# Equus caballus HK2, Hexokinase-2

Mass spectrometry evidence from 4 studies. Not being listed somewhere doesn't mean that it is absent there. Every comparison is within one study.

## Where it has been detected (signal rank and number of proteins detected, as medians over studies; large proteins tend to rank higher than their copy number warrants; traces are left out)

• yolk sac fluid; no. 81 of 660 (1 study)
• conceptus; no. 210 of 730 (1 study)
• myofibroblasts; no. 1400 of 3200 (1 study)
• endometrium; no. 1200 of 2000 (1 study)

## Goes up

• day 12 vs day 10 of gestation — embryos of light-breed mares — 1.7× (n=5)